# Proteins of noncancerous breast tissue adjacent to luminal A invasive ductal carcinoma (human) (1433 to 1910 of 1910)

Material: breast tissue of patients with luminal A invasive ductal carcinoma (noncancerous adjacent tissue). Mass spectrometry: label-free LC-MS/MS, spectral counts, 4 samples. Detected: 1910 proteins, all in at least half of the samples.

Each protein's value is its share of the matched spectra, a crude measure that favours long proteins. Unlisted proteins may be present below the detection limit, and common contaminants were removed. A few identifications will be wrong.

Gene	Protein	Share (ppm)	Found in
TMEM205	Transmembrane protein 205	77	4/4
ILVBL	2-hydroxyacyl-CoA lyase 2	77	3/4
SEC31A	Protein transport protein Sec31A	71	2/4
HINT2	Adenosine 5'-monophosphoramidase HINT2	71	2/4
PSMD3	26S proteasome non-ATPase regulatory subunit 3	71	2/4
UFL1	E3 UFM1-protein ligase 1	71	2/4
XRN2	5'-3' exoribonuclease 2	71	2/4
PLCD1	1-phosphatidylinositol 4,5-bisphosphate phosphodiesterase delta-1	71	2/4
DERA	Deoxyribose-phosphate aldolase	71	2/4
MRE11	Double-strand break repair protein MRE11	70	3/4
HMGN4	High mobility group nucleosome-binding domain-containing protein 4	70	3/4
RALB	Ras-related protein Ral-B	70	3/4
GPD1L	Glycerol-3-phosphate dehydrogenase 1-like protein	70	3/4
SFRP4	Secreted frizzled-related protein 4	70	3/4
PRPF40A	Pre-mRNA-processing factor 40 homolog A	70	3/4
CPQ	Carboxypeptidase Q	70	3/4
PXN	Paxillin	70	3/4
GMFB	Glia maturation factor beta	70	3/4
STARD10	START domain-containing protein 10	70	3/4
DAG1	Dystroglycan 1	70	3/4
STX12	Syntaxin-12	70	3/4
PNPO	Pyridoxine-5'-phosphate oxidase	70	3/4
NHERF1	Na(+)/H(+) exchange regulatory cofactor NHE-RF1	70	3/4
DDX3X/DDX3Y	ATP-dependent RNA helicase DDX3X	70	3/4
PRNP	Major prion protein	70	3/4
DNAJC8	DnaJ homolog subfamily C member 8	70	3/4
IGLV3-19	Immunoglobulin lambda variable 3-19	70	3/4
SLC25A11	Mitochondrial 2-oxoglutarate/malate carrier protein	70	3/4
NDUFB9	NADH dehydrogenase [ubiquinone] 1 beta subcomplex subunit 9	70	3/4
SEC61A1	Protein transport protein Sec61 subunit alpha isoform 1	70	3/4
CBX5	Chromobox protein homolog 5	70	3/4
BUB3	Mitotic checkpoint protein BUB3	70	3/4
SHMT2	Serine hydroxymethyltransferase, mitochondrial	70	3/4
IGLV7-46/IGLV7-43	Immunoglobulin lambda variable 7-46	69	2/4
STAT5A/STAT5B	Signal transducer and activator of transcription 5A	69	2/4
GRN	Progranulin	69	2/4
ECM1	Extracellular matrix protein 1	69	2/4
ALDH3A1/ALDH3B1/ALDH3B2/…	Aldehyde dehydrogenase, dimeric NADP-preferring	69	2/4
COL5A1	Collagen alpha-1(V) chain	69	2/4
EIF4G3/EIF4G1	Eukaryotic translation initiation factor 4 gamma 3	69	2/4
IPO5/RANBP6	Importin-5	69	2/4
CST3	Cystatin-C	65	2/4
NNT	NAD(P) transhydrogenase, mitochondrial	65	2/4
MELTF	Melanotransferrin	65	2/4
COL21A1	Collagen alpha-1(XXI) chain	65	2/4
AKR1C3/AKR1C2/AKR1C1	Aldo-keto reductase family 1 member C3	65	2/4
GMPR/GMPR2	GMP reductase 1	65	2/4
SNX2	Sorting nexin-2	65	2/4
ELOC	Elongin-C	65	2/4
ALOX15B	Polyunsaturated fatty acid lipoxygenase ALOX15B	65	2/4
TMOD3	Tropomodulin-3	65	2/4
SEC24C	Protein transport protein Sec24C	65	2/4
SLC12A2	Solute carrier family 12 member 2	65	2/4
HPGD	15-hydroxyprostaglandin dehydrogenase [NAD(+)]	65	2/4
ATP6V1B2	V-type proton ATPase subunit B, brain isoform	65	2/4
SNRPA	U1 small nuclear ribonucleoprotein A	65	2/4
CFL2	Cofilin-2	64	4/4
PURB	Transcriptional regulator protein Pur-beta	64	3/4
NFKB1	Nuclear factor NF-kappa-B p105 subunit	64	3/4
EML2	Echinoderm microtubule-associated protein-like 2	64	4/4
NAGK	N-acetyl-D-glucosamine kinase	64	4/4
IFI30	Gamma-interferon-inducible lysosomal thiol reductase	64	4/4
SLIRP	SRA stem-loop-interacting RNA-binding protein, mitochondrial	64	4/4
SRRT	Serrate RNA effector molecule homolog	64	4/4
TOMM70	Mitochondrial import receptor subunit TOM70	64	3/4
LOX	Protein-lysine 6-oxidase	64	3/4
LGMN	Legumain	64	3/4
VPS29	Vacuolar protein sorting-associated protein 29	64	4/4
SAA4	Serum amyloid A-4 protein	64	3/4
PSMB10	Proteasome subunit beta type-10	64	3/4
DYNLL2	Dynein light chain 2, cytoplasmic	64	3/4
SF3A3	Splicing factor 3A subunit 3	64	4/4
YBX1	Y-box-binding protein 1	64	4/4
RPL39/RPL39P5	Large ribosomal subunit protein eL39	64	4/4
NAXD	ATP-dependent (S)-NAD(P)H-hydrate dehydratase	64	4/4
HSD17B11	Estradiol 17-beta-dehydrogenase 11	64	3/4
GSTT1	Glutathione S-transferase theta-1	63	2/4
TUBA1C	Tubulin alpha-1C chain	63	2/4
EPHX2	Bifunctional epoxide hydrolase 2	63	2/4
GNS	N-acetylglucosamine-6-sulfatase	63	2/4
P4HA1	Prolyl 4-hydroxylase subunit alpha-1	63	2/4
FCGR2B/FCGR2C	Low affinity immunoglobulin gamma Fc region receptor II-b	63	2/4
GNA14/GNA11/GNAQ	Guanine nucleotide-binding protein subunit alpha-14	63	2/4
EIF4G1	Eukaryotic translation initiation factor 4 gamma 1	63	2/4
CPSF6	Cleavage and polyadenylation specificity factor subunit 6	63	2/4
EXOC8	Exocyst complex component 8	63	2/4
QSOX1	Sulfhydryl oxidase 1	63	2/4
IGHV4-4/IGHV4-30-2/IGHV4-61/…	Immunoglobulin heavy variable 4-4	63	2/4
GNB4	Guanine nucleotide-binding protein subunit beta-4	63	2/4
PAPSS1	Bifunctional 3'-phosphoadenosine 5'-phosphosulfate synthase 1	56	3/4
CCDC6	Coiled-coil domain-containing protein 6	56	3/4
NHERF2	Na(+)/H(+) exchange regulatory cofactor NHE-RF2	56	3/4
PFN2	Profilin-2	56	3/4
GNAI1	Guanine nucleotide-binding protein G(i) subunit alpha-1	56	4/4
RAD23A	UV excision repair protein RAD23 homolog A	56	4/4
RPS29	Small ribosomal subunit protein uS14	56	3/4
IGKV1-17	Immunoglobulin kappa variable 1-17	56	3/4
MGP	Matrix Gla protein	56	3/4
CROCC	Rootletin	56	3/4
IGHV1-18	Immunoglobulin heavy variable 1-18	56	4/4
TMEM109	Voltage-gated monoatomic cation channel TMEM109	56	3/4
F9	Coagulation factor IX	56	3/4
PRPF6	Pre-mRNA-processing factor 6	56	3/4
TXNDC12	Thioredoxin domain-containing protein 12	56	3/4
HMGN1	Non-histone chromosomal protein HMG-14	56	3/4
COPS8	COP9 signalosome complex subunit 8	56	3/4
CCDC22	Coiled-coil domain-containing protein 22	56	3/4
HDGFL2	Hepatoma-derived growth factor-related protein 2	56	3/4
MUC5B	Mucin-5B	56	3/4
UBA6	Ubiquitin-like modifier-activating enzyme 6	56	3/4
SNAP91/PICALM	Clathrin coat assembly protein AP180	56	3/4
UCHL3	Ubiquitin carboxyl-terminal hydrolase isozyme L3	56	3/4
CD99	CD99 antigen	56	3/4
MUCL1	Mucin-like protein 1	56	3/4
ERGIC1	Endoplasmic reticulum-Golgi intermediate compartment protein 1	56	3/4
DNAJB11	DnaJ homolog subfamily B member 11	56	3/4
NDUFA8	NADH dehydrogenase [ubiquinone] 1 alpha subcomplex subunit 8	56	4/4
MARCKS	Myristoylated alanine-rich C-kinase substrate	56	3/4
IGKV1-6/IGKV1-12/IGKV1-39/…	Immunoglobulin kappa variable 1-6	56	4/4
MTA2	Metastasis-associated protein MTA2	56	3/4
CDH13	Cadherin-13	55	3/4
SUN1	SUN domain-containing protein 1	55	3/4
ARPC5L	Actin-related protein 2/3 complex subunit 5-like protein	55	3/4
CAPRIN1	Caprin-1	55	3/4
ACBD3	Golgi resident protein GCP60	55	3/4
FBLL1	RNA 2'-O-methyltransferase FBLL1	55	3/4
STEAP4	Metalloreductase STEAP4	55	3/4
HSPA12B	Heat shock 70 kDa protein 12B	55	3/4
WASF2	Actin-binding protein WASF2	55	3/4
APOL1	Apolipoprotein L1	55	3/4
PEPD	Xaa-Pro dipeptidase	55	3/4
SSH3	Protein phosphatase Slingshot homolog 3	55	3/4
ABI1	Abl interactor 1	55	3/4
ANK2	Ankyrin-2	55	3/4
RBM39	RNA-binding protein 39	55	3/4
SAFB2/SAFB	Scaffold attachment factor B2	55	3/4
DNAJA1	DnaJ homolog subfamily A member 1	55	3/4
ACIN1	Apoptotic chromatin condensation inducer in the nucleus	55	3/4
PTMS	Parathymosin	55	3/4
BCAT2	Branched-chain-amino-acid aminotransferase, mitochondrial	55	3/4
PTGR1	Prostaglandin reductase 1	55	4/4
COX7A2	Cytochrome c oxidase subunit 7A2, mitochondrial	55	3/4
IGKV2-28/IGKV2D-29/IGKV2D-30/…	Immunoglobulin kappa variable 2-28	55	3/4
PABPN1	Polyadenylate-binding protein 2	55	3/4
TWF1/TWF2	Twinfilin-1	55	4/4
SNRPGP15/SNRPG	Putative small nuclear ribonucleoprotein G-like protein 15	55	4/4
PAK3/PAK1/PAK2	Serine/threonine-protein kinase PAK 3	55	3/4
ENAH	Protein enabled homolog	55	3/4
CMAS	N-acylneuraminate cytidylyltransferase	55	3/4
NHP2	H/ACA ribonucleoprotein complex subunit 2	55	3/4
NDUFAB1	Acyl carrier protein, mitochondrial	55	3/4
ATOX1	Copper transport protein ATOX1	55	3/4
CDK5RAP3	CDK5 regulatory subunit-associated protein 3	55	3/4
SH3GLB2	Endophilin-B2	55	3/4
SEC14L2/SEC14L3	SEC14-like protein 2	55	3/4
GLRX	Glutaredoxin-1	55	3/4
MESD	LRP chaperone MESD	55	3/4
ATP5F1D	ATP synthase F(1) complex subunit delta, mitochondrial	55	3/4
BACC1	BPTF-associated chromatin complex component 1	55	3/4
MYADM	Myeloid-associated differentiation marker	55	4/4
TSTD1	Thiosulfate:glutathione sulfurtransferase	55	4/4
HSPA6/HSPA7	Heat shock 70 kDa protein 6	55	4/4
LAMP2	Lysosome-associated membrane glycoprotein 2	55	4/4
SRSF10	Serine/arginine-rich splicing factor 10	55	3/4
ARF5	ADP-ribosylation factor 5	55	3/4
MPST	3-mercaptopyruvate sulfurtransferase	55	3/4
RBM3	RNA-binding protein 3	55	4/4
LRRFIP1	Leucine-rich repeat flightless-interacting protein 1	55	3/4
TIMM8A	Mitochondrial import inner membrane translocase subunit Tim8 A	55	4/4
IDH3B	Isocitrate dehydrogenase [NAD] subunit beta, mitochondrial	55	3/4
DDRGK1	DDRGK domain-containing protein 1	55	3/4
CRYL1	Lambda-crystallin homolog	54	3/4
CCAR1	Cell division cycle and apoptosis regulator protein 1	54	3/4
GLYR1	Cytokine-like nuclear factor N-PAC	54	3/4
ADRM1	Proteasomal ubiquitin receptor ADRM1	54	3/4
GARS1	Glycine--tRNA ligase	54	3/4
PPP5C	Serine/threonine-protein phosphatase 5	54	3/4
EIF3G	Eukaryotic translation initiation factor 3 subunit G	54	3/4
SLC25A4	ADP/ATP translocase 1	54	3/4
IGKV1-16	Immunoglobulin kappa variable 1-16	54	3/4
PPIF	Peptidyl-prolyl cis-trans isomerase F, mitochondrial	54	3/4
DPP7	Dipeptidyl peptidase 2	54	3/4
DBT	Lipoamide acyltransferase component of branched-chain alpha-keto acid dehydrogenase complex, mitochondrial	54	3/4
UBA2	SUMO-activating enzyme subunit 2	54	3/4
RBP1	Retinol-binding protein 1	48	2/4
FUCA1	Tissue alpha-L-fucosidase	48	2/4
DPYD	Dihydropyrimidine dehydrogenase [NADP(+)]	48	2/4
MMRN2	Multimerin-2	48	2/4
AP1B1	AP-1 complex subunit beta-1	48	2/4
PLAT	Tissue-type plasminogen activator	48	2/4
STUB1	E3 ubiquitin-protein ligase CHIP	48	2/4
BST1	ADP-ribosyl cyclase/cyclic ADP-ribose hydrolase 2	48	2/4
VAPB	Vesicle-associated membrane protein-associated protein B/C	48	2/4
ALDH4A1	Delta-1-pyrroline-5-carboxylate dehydrogenase, mitochondrial	48	2/4
MMP16	Matrix metalloproteinase-16	48	2/4
MXRA5	Matrix-remodeling-associated protein 5	48	2/4
TARS3/TARS1	Threonine--tRNA ligase 2, cytoplasmic	48	2/4
RAB15/RAB8A/RAB1A	Ras-related protein Rab-15	48	2/4
FKBP10	Peptidyl-prolyl cis-trans isomerase FKBP10	48	2/4
RPS27L	Ribosomal protein eS27-like	48	2/4
SCRIB/LRRC1	Protein scribble homolog	48	2/4
MPZ	Myelin protein P0	48	2/4
PTPN11	Tyrosine-protein phosphatase non-receptor type 11	48	2/4
UFM1	Ubiquitin-fold modifier 1	48	2/4
GMPS	GMP synthase [glutamine-hydrolyzing]	48	2/4
PRKRA	Interferon-inducible double-stranded RNA-dependent protein kinase activator A	48	2/4
IRF2BP2/IRF2BP1	Interferon regulatory factor 2-binding protein 2	48	2/4
DUT	Deoxyuridine 5'-triphosphate nucleotidohydrolase, mitochondrial	48	2/4
DMD	Dystrophin	48	2/4
LBP	Lipopolysaccharide-binding protein	48	2/4
SBDS	Ribosome maturation protein SBDS	48	2/4
EIF5B	Eukaryotic translation initiation factor 5B	48	2/4
IGHV3-72	Immunoglobulin heavy variable 3-72	48	2/4
ETF1	Eukaryotic peptide chain release factor subunit 1	48	2/4
ATRN	Attractin	48	2/4
MGMT	Methylated-DNA--protein-cysteine methyltransferase	47	3/4
SSR4	Translocon-associated protein subunit delta	47	3/4
HGS	Hepatocyte growth factor-regulated tyrosine kinase substrate	47	3/4
BTD	Biotinidase	47	3/4
SCAMP2	Secretory carrier-associated membrane protein 2	47	3/4
RAD21	Double-strand-break repair protein rad21 homolog	47	3/4
SF3B4	Splicing factor 3B subunit 4	47	3/4
STMN1/STMN2	Stathmin	47	3/4
NDUFS7	NADH dehydrogenase [ubiquinone] iron-sulfur protein 7, mitochondrial	47	3/4
OSTF1	Osteoclast-stimulating factor 1	47	3/4
MRPL49	Large ribosomal subunit protein mL49	47	3/4
THY1	Thy-1 membrane glycoprotein	47	3/4
FKBP9	Peptidyl-prolyl cis-trans isomerase FKBP9	47	3/4
TOM1	Target of Myb1 membrane trafficking protein	47	3/4
C8orf82	UPF0598 protein C8orf82	47	3/4
AIDA	Axin interactor, dorsalization-associated protein	47	3/4
NIF3L1	NIF3-like protein 1	47	3/4
CHCHD3	MICOS complex subunit MIC19	47	3/4
RNASE4	Ribonuclease 4	47	3/4
NEK9	Serine/threonine-protein kinase Nek9	47	3/4
KGD4	Alpha-ketoglutarate dehydrogenase component 4	47	3/4
HABP2	Factor VII-activating protease	47	3/4
AP2S1	AP-2 complex subunit sigma	47	3/4
RAP2B	Ras-related protein Rap-2b	47	3/4
LSM2	U6 snRNA-associated Sm-like protein LSm2	47	3/4
DIABLO	Diablo IAP-binding mitochondrial protein	47	3/4
SMARCE1	SWI/SNF-related matrix-associated actin-dependent regulator of chromatin subfamily E member 1	47	3/4
KATNAL2	Katanin p60 ATPase-containing subunit A-like 2	47	3/4
NENF	Neudesin	47	3/4
IGLV8-61	Immunoglobulin lambda variable 8-61	47	3/4
PAK4	Serine/threonine-protein kinase PAK 4	47	3/4
SMU1	WD40 repeat-containing protein SMU1	47	3/4
CD2AP	CD2-associated protein	47	3/4
SEC11A	Signal peptidase complex catalytic subunit SEC11A	47	3/4
GNAI3	Guanine nucleotide-binding protein G(i) subunit alpha-3	46	2/4
COL7A1	Collagen alpha-1(VII) chain	46	2/4
ABCA8	ABC-type organic anion transporter ABCA8	46	2/4
SDCBP	Syntenin-1	46	2/4
RAE1	mRNA export factor RAE1	46	2/4
TRA2A	Transformer-2 protein homolog alpha	46	2/4
NDUFS6	NADH dehydrogenase [ubiquinone] iron-sulfur protein 6, mitochondrial	46	2/4
GMFG	Glia maturation factor gamma	46	2/4
NDUFA4	Cytochrome c oxidase subunit NDUFA4	46	2/4
ACOT2/ACOT1	Acyl-coenzyme A thioesterase 2, mitochondrial	46	2/4
EIF3M	Eukaryotic translation initiation factor 3 subunit M	46	2/4
BABAM2	BRISC and BRCA1-A complex member 2	46	2/4
AHSA1	Activator of 90 kDa heat shock protein ATPase homolog 1	46	2/4
SEC23IP	SEC23-interacting protein	46	2/4
PNP	Purine nucleoside phosphorylase	46	2/4
NUDT21	Cleavage and polyadenylation specificity factor subunit 5	46	2/4
FIP1L1	Pre-mRNA 3'-end-processing factor FIP1	46	2/4
PPIL3	Peptidyl-prolyl cis-trans isomerase-like 3	46	2/4
NUP93	Nuclear pore complex protein Nup93	46	2/4
STIM1	Stromal interaction molecule 1	46	2/4
ARMT1	Damage-control phosphatase ARMT1	46	2/4
OLFM4	Olfactomedin-4	46	2/4
PPP3CA	Protein phosphatase 3 catalytic subunit alpha	46	2/4
LUC7L/LUC7L2	Putative RNA-binding protein Luc7-like 1	46	2/4
IARS2	Isoleucine--tRNA ligase, mitochondrial	46	2/4
HACD3	Very-long-chain (3R)-3-hydroxyacyl-CoA dehydratase 3	46	2/4
THYN1	Thymocyte nuclear protein 1	46	2/4
YAP1	Transcriptional coactivator YAP1	46	2/4
DCTN4	Dynactin subunit 4	46	2/4
FARP1	FERM, ARHGEF and pleckstrin domain-containing protein 1	46	2/4
CPT2	Carnitine O-palmitoyltransferase 2, mitochondrial	46	2/4
SUPT16H	FACT complex subunit SPT16	46	2/4
FECH	Ferrochelatase, mitochondrial	46	2/4
MYO18A	Unconventional myosin-XVIIIa	46	2/4
AKR1C2	Aldo-keto reductase family 1 member C2	46	2/4
TMX1	Thioredoxin-related transmembrane protein 1	46	2/4
SAP18	Histone deacetylase complex subunit SAP18	32	2/4
PDIA5	Protein disulfide-isomerase A5	32	2/4
CLIC2	Chloride intracellular channel protein 2	32	2/4
PCYT1A	Choline-phosphate cytidylyltransferase A	32	2/4
NDUFA12	NADH dehydrogenase [ubiquinone] 1 alpha subcomplex subunit 12	32	2/4
NEDD4	E3 ubiquitin-protein ligase NEDD4	32	2/4
PTGDS	Prostaglandin-H2 D-isomerase	32	2/4
PSMB9	Proteasome subunit beta type-9	32	2/4
IVD	Isovaleryl-CoA dehydrogenase, mitochondrial	32	2/4
AGA	N(4)-(beta-N-acetylglucosaminyl)-L-asparaginase	32	2/4
NAGA	Alpha-N-acetylgalactosaminidase	32	2/4
IFITM1	Interferon-induced transmembrane protein 1	32	2/4
BCKDHA	2-oxoisovalerate dehydrogenase subunit alpha, mitochondrial	32	2/4
CTNNA2	Catenin alpha-2	32	2/4
UCHL1	Ubiquitin carboxyl-terminal hydrolase isozyme L1	32	2/4
GBA1	Lysosomal acid glucosylceramidase	32	2/4
HBG1/HBG2	Hemoglobin subunit gamma-1	32	2/4
TBCA	Tubulin-specific chaperone A	32	2/4
NECAP2	Adaptin ear-binding coat-associated protein 2	32	2/4
SCPEP1	Retinoid-inducible serine carboxypeptidase	32	2/4
NIPSNAP3B/NIPSNAP3A	Protein NipSnap homolog 3B	32	2/4
CENPV	Centromere protein V	32	2/4
CHD4	Chromodomain-helicase-DNA-binding protein 4	32	2/4
COASY	Bifunctional coenzyme A synthase	32	2/4
ITGA1	Integrin alpha-1	32	2/4
AFDN	Afadin	32	2/4
KIAA1217	Sickle tail protein homolog	32	2/4
PI16	Peptidase inhibitor 16	32	2/4
ATP1B3	Sodium/potassium-transporting ATPase subunit beta-3	32	2/4
EMD	Emerin	32	2/4
YARS1	Tyrosine--tRNA ligase, cytoplasmic	32	2/4
SMS	Spermine synthase	32	2/4
SNRNP40	U5 small nuclear ribonucleoprotein 40 kDa protein	32	2/4
SCRN2	Secernin-2	32	2/4
SUOX	Sulfite oxidase, mitochondrial	32	2/4
GMPPA	Mannose-1-phosphate guanylyltransferase regulatory subunit alpha	32	2/4
SMARCA5/SMARCA1	SWI/SNF-related matrix-associated actin-dependent regulator of chromatin subfamily A member 5	32	2/4
RAB5C	Ras-related protein Rab-5C	32	2/4
GNA13	Guanine nucleotide-binding protein subunit alpha-13	32	2/4
STK25/STK24	Serine/threonine-protein kinase 25	32	2/4
IGHV3-66/IGHV3-53/IGHV3-33/…	Immunoglobulin heavy variable 3-66	32	2/4
PIN1	Peptidyl-prolyl cis-trans isomerase NIMA-interacting 1	32	2/4
CUL4A/CUL4B	Cullin-4A	32	2/4
PRPS2/PRPS1	Ribose-phosphate pyrophosphokinase 2	32	2/4
DCPS	m7GpppX diphosphatase	32	2/4
SMCHD1	Structural maintenance of chromosomes flexible hinge domain-containing protein 1	32	2/4
SH3BGRL2	SH3 domain-binding glutamic acid-rich-like protein 2	32	2/4
DLAT	Dihydrolipoyllysine-residue acetyltransferase component of pyruvate dehydrogenase complex, mitochondrial	32	2/4
CNP	2',3'-cyclic-nucleotide 3'-phosphodiesterase	32	2/4
SELENOM	Selenoprotein M	32	2/4
UBA3	NEDD8-activating enzyme E1 catalytic subunit	32	2/4
CYBB	NADPH oxidase 2	32	2/4
TCERG1	Transcription elongation regulator 1	32	2/4
ZNF207	BUB3-interacting and GLEBS motif-containing protein ZNF207	32	2/4
IGKV1D-33/IGKV1-33	Immunoglobulin kappa variable 1D-33	32	2/4
LYPLA2	Acyl-protein thioesterase 2	32	2/4
TMED4/TMED9	Transmembrane emp24 domain-containing protein 4	32	2/4
PTCD3	Small ribosomal subunit protein mS39	32	2/4
NQO1	NAD(P)H dehydrogenase [quinone] 1	32	2/4
RCC2	Protein RCC2	32	2/4
NDUFA7	NADH dehydrogenase [ubiquinone] 1 alpha subcomplex subunit 7	32	2/4
SAMM50	Sorting and assembly machinery component 50 homolog	32	2/4
ARRB1	Beta-arrestin-1	32	2/4
TRMT112	Multifunctional methyltransferase subunit TRM112-like protein	32	2/4
ENOPH1	Enolase-phosphatase E1	32	2/4
MDK	Midkine	32	2/4
TARS1	Threonine--tRNA ligase 1, cytoplasmic	32	2/4
EIF2AK2	Interferon-induced, double-stranded RNA-activated protein kinase	32	2/4
RELA	Transcription factor p65	32	2/4
MT-CO1	Cytochrome c oxidase subunit 1	32	2/4
RAP1A	Ras-related protein Rap-1A	32	2/4
UBE2Z	Ubiquitin-conjugating enzyme E2 Z	32	2/4
TFF3	Trefoil factor 3	32	2/4
SMOC2	SPARC-related modular calcium-binding protein 2	32	2/4
FTO	Alpha-ketoglutarate-dependent dioxygenase FTO	32	2/4
TM9SF2	Transmembrane 9 superfamily member 2	32	2/4
OFD1	Centriole and centriolar satellite protein OFD1	24	2/4
CACYBP	Calcyclin-binding protein	24	2/4
EIF4B	Eukaryotic translation initiation factor 4B	24	2/4
RPL29	Large ribosomal subunit protein eL29	24	2/4
DGLUCY	D-glutamate cyclase, mitochondrial	24	2/4
PPP2R5C/PPP2R5D	Serine/threonine-protein phosphatase 2A 56 kDa regulatory subunit gamma isoform	24	2/4
TRIM29	Tripartite motif-containing protein 29	24	2/4
SART3	Spliceosome associated factor 3, U4/U6 recycling protein	24	2/4
GCSH	Glycine cleavage system H protein, mitochondrial	24	2/4
CELF2	CUGBP Elav-like family member 2	24	2/4
STAM2	Signal transducing adapter molecule 2	24	2/4
NUP155	Nuclear pore complex protein Nup155	24	2/4
PRMT5	Protein arginine N-methyltransferase 5	24	2/4
TNPO1	Transportin-1	24	2/4
F11R	Junctional adhesion molecule A	24	2/4
OCIAD1	OCIA domain-containing protein 1	24	2/4
RAB18	Ras-related protein Rab-18	24	2/4
CD248	Endosialin	24	2/4
GORASP2	Golgi reassembly-stacking protein 2	24	2/4
ITPA	Inosine triphosphate pyrophosphatase	24	2/4
NPEPL1	Probable aminopeptidase NPEPL1	24	2/4
PTGR2	Prostaglandin reductase 2	24	2/4
CTNNBL1	Beta-catenin-like protein 1	24	2/4
IGHD	Immunoglobulin heavy constant delta	24	2/4
HTATSF1	17S U2 SnRNP complex component HTATSF1	24	2/4
GFUS	GDP-L-fucose synthase	24	2/4
BRK1	Protein BRICK1	24	2/4
ABLIM1	Actin-binding LIM protein 1	24	2/4
HCLS1	Hematopoietic lineage cell-specific protein	24	2/4
ICAM1	Intercellular adhesion molecule 1	24	2/4
MSH2	DNA mismatch repair protein Msh2	24	2/4
PPP1R12A	Protein phosphatase 1 regulatory subunit 12A	24	2/4
SRRM2	Serine/arginine repetitive matrix protein 2	24	2/4
ANGPTL1/ANGPTL2	Angiopoietin-related protein 1	24	2/4
SAA1/SAA2	Serum amyloid A-1 protein	24	2/4
COPG2/COPG1	Coatomer subunit gamma-2	24	2/4
TPP2	Tripeptidyl-peptidase 2	24	2/4
ACY1	Aminoacylase-1	24	2/4
PLEKHO2	Pleckstrin homology domain-containing family O member 2	24	2/4
H3-3A	Histone H3.3	24	2/4
REXO2	Oligoribonuclease, mitochondrial	24	2/4
ABHD11	sn-1-specific diacylglycerol lipase ABHD11	24	2/4
UQCRH	Cytochrome b-c1 complex subunit 6, mitochondrial	24	2/4
SHMT1	Serine hydroxymethyltransferase, cytosolic	24	2/4
MME	Neprilysin	24	2/4
GMPPB	Mannose-1-phosphate guanylyltransferase catalytic subunit beta	24	2/4
MAT2B	Methionine adenosyltransferase 2 subunit beta	24	2/4
STX7	Syntaxin-7	24	2/4
SNX12	Sorting nexin-12	24	2/4
AHNAK2	Protein AHNAK2	24	2/4
DDX46	Probable ATP-dependent RNA helicase DDX46	24	2/4
PRKACA/PRKACG/PRKACB	cAMP-dependent protein kinase catalytic subunit alpha	24	2/4
SVIL	Supervillin	24	2/4
GMDS	GDP-mannose 4,6 dehydratase	24	2/4
TMLHE	Trimethyllysine dioxygenase, mitochondrial	24	2/4
EMILIN2	EMILIN-2	24	2/4
PCNA	Proliferating cell nuclear antigen	24	2/4
HDAC1/HDAC2	Histone deacetylase 1	24	2/4
YBX3/YBX2	Y-box-binding protein 3	24	2/4
PFDN2	Prefoldin subunit 2	24	2/4
CARS1	Cysteine--tRNA ligase, cytoplasmic	23	2/4
ATP2B1/ATP2B4	Plasma membrane calcium-transporting ATPase 1	23	2/4
SLC2A1	Solute carrier family 2, facilitated glucose transporter member 1	23	2/4
CTSS	Cathepsin S	23	2/4
TIMP3	Metalloproteinase inhibitor 3	23	2/4
IST1	IST1 homolog	23	2/4
FCGRT	IgG receptor FcRn large subunit p51	23	2/4
DUSP3	Dual specificity protein phosphatase 3	23	2/4
BCKDHB	2-oxoisovalerate dehydrogenase subunit beta, mitochondrial	23	2/4
MRPL12	Large ribosomal subunit protein bL12m	23	2/4
PTX3	Pentraxin-related protein PTX3	23	2/4
IDH3G	Isocitrate dehydrogenase [NAD] subunit gamma, mitochondrial	23	2/4
DPP4	Dipeptidyl peptidase 4	23	2/4
USP39	Ubiquitin carboxyl-terminal hydrolase 39	23	2/4
ABCE1	ATP-binding cassette sub-family E member 1	23	2/4
LCN2	Neutrophil gelatinase-associated lipocalin	23	2/4
UBXN1	UBX domain-containing protein 1	23	2/4
MFGE8	Lactadherin	23	2/4
EIF4E	Eukaryotic translation initiation factor 4E	23	2/4
PITRM1	Presequence protease, mitochondrial	23	2/4
RASIP1	Ras-interacting protein 1	23	2/4
COPS6	COP9 signalosome complex subunit 6	23	2/4
HTRA1	Serine protease HTRA1	23	2/4
CFHR5	Complement factor H-related protein 5	23	2/4
EPS8L2	Epidermal growth factor receptor kinase substrate 8-like protein 2	23	2/4
ADPRS	ADP-ribosylhydrolase ARH3	23	2/4
FETUB	Fetuin-B	23	2/4
SULT1A3/SULT1A4/SULT1A1/…	Sulfotransferase 1A3	23	2/4
TMSB10	Thymosin beta-10	23	2/4
EGFR	Epidermal growth factor receptor	23	2/4
BAG3	BAG family molecular chaperone regulator 3	23	2/4
PALM	Paralemmin-1	23	2/4
ACOT13	Acyl-coenzyme A thioesterase 13	23	2/4
CMBL	Carboxymethylenebutenolidase homolog	23	2/4
ITIH3	Inter-alpha-trypsin inhibitor heavy chain H3	23	2/4
NDUFA6	NADH dehydrogenase [ubiquinone] 1 alpha subcomplex subunit 6	23	2/4
MARCKSL1	MARCKS-related protein	23	2/4
PPP3CB/PPP3CC/PPP3CA	Serine/threonine-protein phosphatase 2B catalytic subunit beta isoform	23	2/4
SERPINA7	Thyroxine-binding globulin	23	2/4
DYNC1LI2	Cytoplasmic dynein 1 light intermediate chain 2	23	2/4
VAMP2/VAMP3	Vesicle-associated membrane protein 2	23	2/4
MGST1	Microsomal glutathione S-transferase 1	23	2/4
SERPINA4	Kallistatin	23	2/4
IGFALS	Insulin-like growth factor-binding protein complex acid labile subunit	23	2/4
IRF2BPL	Probable E3 ubiquitin-protein ligase IRF2BPL	23	2/4
IGKV2D-29/IGKV2D-26/IGKV2-29	Immunoglobulin kappa variable 2D-29	23	2/4
TNS2	Tensin-2	23	2/4
VPS26C	Vacuolar protein sorting-associated protein 26C	23	2/4
CA12	Carbonic anhydrase 12	23	2/4
SELENOF	Selenoprotein F	23	2/4
NDUFS2	NADH dehydrogenase [ubiquinone] iron-sulfur protein 2, mitochondrial	23	2/4
ATP6V1G1	V-type proton ATPase subunit G 1	23	2/4
CCN5	CCN family member 5	23	2/4
SRP72	Signal recognition particle subunit SRP72	23	2/4
SEC24D	Protein transport protein Sec24D	23	2/4
APOM	Apolipoprotein M	23	2/4
SWAP70	Switch-associated protein 70	23	2/4